Gallus gallus RAB3IP Sec2p domain-containing protein

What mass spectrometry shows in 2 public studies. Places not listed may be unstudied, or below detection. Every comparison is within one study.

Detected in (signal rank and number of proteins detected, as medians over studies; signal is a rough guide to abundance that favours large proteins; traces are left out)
- brain	no. 4100 of 6300 (1 study)

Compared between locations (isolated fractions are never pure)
- migrasomes (collagen) vs cell body, in Gallus gallus embryo cells: 2.4x lower (n=3)
- migrasomes (trypsin) vs cell body, in Gallus gallus embryo cells: 2.2x lower (n=2)